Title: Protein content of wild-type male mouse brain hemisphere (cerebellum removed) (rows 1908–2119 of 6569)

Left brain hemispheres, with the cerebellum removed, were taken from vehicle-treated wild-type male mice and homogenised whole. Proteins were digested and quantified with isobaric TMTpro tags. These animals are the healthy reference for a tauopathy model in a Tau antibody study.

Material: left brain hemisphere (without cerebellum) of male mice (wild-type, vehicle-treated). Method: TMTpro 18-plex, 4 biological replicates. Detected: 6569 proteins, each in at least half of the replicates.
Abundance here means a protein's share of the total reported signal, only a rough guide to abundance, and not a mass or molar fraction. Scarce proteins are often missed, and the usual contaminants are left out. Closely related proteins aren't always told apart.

1908. Rhot1 — 0.014%
1909. Stmn2 — 0.014%
1910. Clpp — 0.014%
1911. Syt3 — 0.014%
1912. Prrc2a — 0.014%
1913. Gm20521 — 0.014%
1914. Ccdc6 — 0.014%
1915. Pdpr — 0.014%
1916. Scyl2 — 0.014%
1917. Pdk1 — 0.014%
1918. Apba1 — 0.014%
1919. Tcof1 — 0.014%
1920. Ak2 — 0.014%
1921. Lcmt1 — 0.014%
1922. Eif3f — 0.014%
1923. Fbxl16 — 0.014%
1924. Lxn — 0.014%
1925. Scamp5 — 0.014%
1926. Tgm2 — 0.014%
1927. Ephx2 — 0.014%
1928. Slmap — 0.014%
1929. Luzp1 — 0.014%
1930. Psmd9 — 0.014%
1931. Lmbrd2 — 0.014%
1932. Brinp1 — 0.014%
1933. Sarnp — 0.014%
1934. Vps11 — 0.014%
1935. Srp68 — 0.014%
1936. Arl3 — 0.014%
1937. Csnk2b — 0.014%
1938. Snrpd2 — 0.014%
1939. H2ax — 0.014%
1940. Neo1 — 0.014%
1941. Scp2 — 0.014%
1942. Dap3 — 0.014%
1943. Diaph2 — 0.014%
1944. Bcas3 — 0.014%
1945. Smc3 — 0.014%
1946. Sugp2 — 0.014%
1947. Ppp1r13b — 0.014%
1948. Arfgef1 — 0.014%
1949. Ralgapa1 — 0.014%
1950. Map2k2 — 0.014%
1951. Nmt1 — 0.014%
1952. Fam120c — 0.014%
1953. Vps33b — 0.014%
1954. Mesd — 0.014%
1955. Gprin3 — 0.014%
1956. Cast — 0.014%
1957. Supt16h — 0.014%
1958. Rnf14 — 0.014%
1959. Pds5b — 0.014%
1960. Synpr — 0.014%
1961. Hadh — 0.014%
1962. Nfs1 — 0.014%
1963. Ppp1r1b — 0.014%
1964. Rpl19 — 0.014%
1965. Cad — 0.014%
1966. Itih3 — 0.014%
1967. Stt3a — 0.014%
1968. Ociad1 — 0.014%
1969. Cirbp — 0.014%
1970. Ipo9 — 0.014%
1971. Nploc4 — 0.014%
1972. Dnaja3 — 0.014%
1973. Sf1 — 0.014%
1974. Epm2aip1 — 0.014%
1975. Bag6 — 0.014%
1976. Gys1 — 0.014%
1977. Gstz1 — 0.014%
1978. Pea15 — 0.014%
1979. Daam2 — 0.014%
1980. Rab1b — 0.014%
1981. Q8C3W1 – Uncharacterized protein C1orf198 homolog — 0.014%
1982. Kpna1 — 0.014%
1983. Gorasp2 — 0.014%
1984. Fdps — 0.014%
1985. Stt3b — 0.014%
1986. Ppm1f — 0.014%
1987. Abcf1 — 0.014%
1988. Ilk — 0.014%
1989. Acbd6 — 0.014%
1990. Pcp4l1 — 0.014%
1991. Lgals1 — 0.014%
1992. Htatsf1 — 0.014%
1993. Pnpla8 — 0.014%
1994. Exog — 0.014%
1995. Cd9 — 0.014%
1996. Tmed9 — 0.014%
1997. Slc12a6 — 0.014%
1998. Lztfl1 — 0.014%
1999. Shmt2 — 0.013%
2000. Iqgap1 — 0.013%
2001. Ergic1 — 0.013%
2002. Atg2b — 0.013%
2003. Sri — 0.013%
2004. Apex1 — 0.013%
2005. Eif3h — 0.013%
2006. Vps16 — 0.013%
2007. Trim9 — 0.013%
2008. Sdr39u1 — 0.013%
2009. Adgrb1 — 0.013%
2010. Limch1 — 0.013%
2011. Mccc2 — 0.013%
2012. Rpl11 — 0.013%
2013. Reep5 — 0.013%
2014. Mrps22 — 0.013%
2015. Actr10 — 0.013%
2016. Tm9sf2 — 0.013%
2017. Timm13 — 0.013%
2018. Fam114a2 — 0.013%
2019. Exoc3 — 0.013%
2020. Rps12 — 0.013%
2021. Mapk10 — 0.013%
2022. Tial1 — 0.013%
2023. Spg7 — 0.013%
2024. Sbds — 0.013%
2025. Rps7 — 0.013%
2026. Slc25a27 — 0.013%
2027. Pdcd5 — 0.013%
2028. Pick1 — 0.013%
2029. Ywhab — 0.013%
2030. Ddhd2 — 0.013%
2031. Sh3bgrl2 — 0.013%
2032. Ppp6r3 — 0.013%
2033. Plppr4 — 0.013%
2034. Rcc2 — 0.013%
2035. Ndufb9 — 0.013%
2036. Thyn1 — 0.013%
2037. Arpc3 — 0.013%
2038. Ube2i — 0.013%
2039. Wdr13 — 0.013%
2040. Alyref — 0.013%
2041. Armt1 — 0.013%
2042. Uap1l1 — 0.013%
2043. Ptpn5 — 0.013%
2044. Ddt — 0.013%
2045. Pik3r4 — 0.013%
2046. Ccdc88a — 0.013%
2047. Taok2 — 0.013%
2048. Vipas39 — 0.013%
2049. Arhgap39 — 0.013%
2050. Ndufb8 — 0.013%
2051. Utrn — 0.013%
2052. H1-3 — 0.013%
2053. Atxn2 — 0.013%
2054. Sacs — 0.013%
2055. Tfg — 0.013%
2056. Slc2a1 — 0.013%
2057. Cpne1 — 0.013%
2058. Raph1 — 0.013%
2059. Acyp2 — 0.013%
2060. Strip1 — 0.013%
2061. Arfgap2 — 0.013%
2062. Kidins220 — 0.013%
2063. Adgrb3 — 0.013%
2064. Pdlim5 — 0.013%
2065. Pak3 — 0.013%
2066. Slc4a8 — 0.013%
2067. Rplp2 — 0.013%
2068. Znf638 — 0.013%
2069. Man2c1 — 0.013%
2070. Brsk2 — 0.013%
2071. Fam98b — 0.013%
2072. Rps20 — 0.013%
2073. Ppp1cc — 0.013%
2074. Stk24 — 0.013%
2075. Akr1e2 — 0.013%
2076. Htra2 — 0.013%
2077. Uchl3/Uchl4 — 0.013%
2078. Tsc22d1 — 0.013%
2079. Srpk2 — 0.013%
2080. Cc2d1a — 0.013%
2081. Eif1ax/Eif1a — 0.013%
2082. Ephx1 — 0.013%
2083. Cplx3 — 0.013%
2084. Fxr2 — 0.013%
2085. Fgf12 — 0.013%
2086. Cntfr — 0.013%
2087. Ppp1r12b — 0.013%
2088. Acsf3 — 0.013%
2089. Tns1 — 0.013%
2090. Tars3 — 0.013%
2091. Lnpep — 0.013%
2092. Hpcal4 — 0.013%
2093. Acaa1a — 0.013%
2094. Gpx4 — 0.013%
2095. Mrpl12 — 0.013%
2096. Hnmt — 0.013%
2097. Als2 — 0.013%
2098. Strbp — 0.013%
2099. Acox1 — 0.013%
2100. Lyrm4 — 0.013%
2101. Rab12 — 0.013%
2102. Fam131b — 0.013%
2103. Btf3 — 0.013%
2104. Mecr — 0.013%
2105. Cyth2 — 0.013%
2106. Amer2 — 0.013%
2107. Kcnj10 — 0.013%
2108. Asah1 — 0.013%
2109. Fundc2 — 0.013%
2110. Fmnl1 — 0.013%
2111. Pdcd10 — 0.013%
2112. Nt5c3b — 0.013%
2113. Pnp — 0.013%
2114. Sorcs2 — 0.013%
2115. Arl6ip5 — 0.013%
2116. Dcun1d1 — 0.013%
2117. Ube4a — 0.013%
2118. Tbca — 0.013%
2119. Atxn10 — 0.013%